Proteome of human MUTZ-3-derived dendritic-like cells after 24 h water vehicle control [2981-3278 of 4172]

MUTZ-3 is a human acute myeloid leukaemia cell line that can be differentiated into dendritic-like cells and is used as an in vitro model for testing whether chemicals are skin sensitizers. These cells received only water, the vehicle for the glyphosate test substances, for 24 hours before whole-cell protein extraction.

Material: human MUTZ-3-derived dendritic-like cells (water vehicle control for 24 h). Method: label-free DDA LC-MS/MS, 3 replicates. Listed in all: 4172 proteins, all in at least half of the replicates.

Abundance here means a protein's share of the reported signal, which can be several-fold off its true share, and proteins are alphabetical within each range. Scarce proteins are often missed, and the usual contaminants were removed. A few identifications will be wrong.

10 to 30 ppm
AARS2; ABHD16A; ACAD11; ACADSB; ACSL1; ADAP1; ADGRE5; ADNP; AFG2A; AKT2; ALDH1B1; ALG5; ANAPC7; ANKMY2; ARF5; ARHGAP18; ARID2.
ARIH2; ARR3; ASF1B; ASPSCR1; BACC1; BARX1; BMP2K; BMS1; BOLA2; BRAT1; BRD4; C4A/C4B; CASP8; CCDC124; CD36; CD84; CDK12.
CFAP20; CFAP298; CHEK2; CHMP4B; CHP1; CIAO2A; CLCN7; CLN5; CMTR1; CNK3/IPCEF1/IPCEF1; COA7; COIL; COPS7A; COX20; COX7C; CRTAP; CSNK1E/CSNK1D.
CTNNA1; CWC22; CYB561D2; DCAF13; DCAF16; DCAF7; DDI2; DDX51; DHCR7; DHX37; DNAJC9; DNTTIP2; DOHH; DPM3; EDEM3; EEA1; EIF1AY.
ELP3; EMC4; ENG; EPDR1; EPM2AIP1; ERAL1; EXOC6; FAM3C; FCGRT; FGD5; FHOD1; FILIP1; FIS1; FKBP15; FTO; FXR2; GALE.
GATB; GBF1; GET4; GGA2; GINS4; GMPPA; GNA15; GOLGA2; GOLT1B; GRN; GTF2H2C/GTF2H2; GTF3C2; GTF3C4; GTPBP1; HCCS; HDAC6; HDGFL2.
HECTD3; HERC4; HERC5; HEXIM1; HGH1; HIGD2A; HIKESHI; HMBS; HMGCL; HS2ST1; HSPA13; IER3IP1; IFT27; IGBP1; IKBIP; INF2; INTS10.
INTS14; IRF3; IRGQ; ITGA2B; JPT2; KCMF1; KDM3B; KIF4A; KIF4B/KIF4A; KIFBP; KRR1; LACTB; LAMTOR3; LRRC57; LRRC58; LSS; LYRM4.
MANBA; MAP7; MATK; MCU; MECR; MEPCE; METAP2; METTL1; METTL3; MFSD10; MGAM; MGST1; MIPEP; MLKL; MORC3; MRC2; MRPL22.
MRPL32; MRPL48; MRPL49; MRPL58; MRPS10; MRPS14; MT-ND3; MTFR1L; NBEAL2; NBN; NCBP3; NDUFA12; NDUFAF3; NDUFAF4; NECTIN2; NGLY1; NOL7.
NSA2; NT5C; NT5C3A; NUDT16; NUDT16L1; NUDT2; NUDT9; OGA; ORC2; OSBPL9; OTUD6B; PADI4; PAPOLA; PARP10; PAXX; PCCA; PCYT2.
PDLIM2; PEF1; PFDN1; PIGT; PIK3C3; PIK3R4; PLIN2; PLK1; POFUT2; POLR1B; POLR2G; PPCS; PQBP1; PRKAA2/PRKAA1; PRKRA; PRPF3; PRSS21.
PRUNE2; PSME4; PTDSS1; PVR; PXN; RAB27B; RAB4A; RAB7B; RASGRP4; RBBP7; RBM12B; RBPJ; RCL1; RDH11; RDH13; RDX; RGS14.
RIC8A; RIF1; RING1; RIPOR1; RPAP1; RPP40; RPS6KB1; RPS6KB2; RRP15; RRP1B; RRP7A; RRP8; RTF2; RXRA/RXRG/RXRB; S100A11; SAAL1; SBNO2/SBNO1.
SCAF11; SCAF4; SCO2; SDAD1; SEC24D; SEPTIN6/SEPTIN11; SEPTIN8; SHC1; SHPK; SIAE; SIRT3; SLC44A2; SMN1; SMNDC1; SNF8; SP100; STAG2.
STUB1; SUGP1; SURF1; SYNJ2BP; SYTL4; TBCC; TIMM29; TMEM161A; TMEM192; TMX4; TOR4A; TP53I3; TPM2/TPM4; TPMT; TPT1P8/TPT1; TRAPPC4; TRIM65.
TRIP12; TRIP13; TRRAP; TTC19; TTC4; TTC9C; TXNRD2; UBAC2; UBE3C; UCK2; UNC45A; UPF2; USP47; USP8; UTP6; VIRMA; VNN1.
VPS11; VPS35L; WAPL; WDR33; WDR6; WTAP; ZC3H11A; ZFPL1; ZMYM3.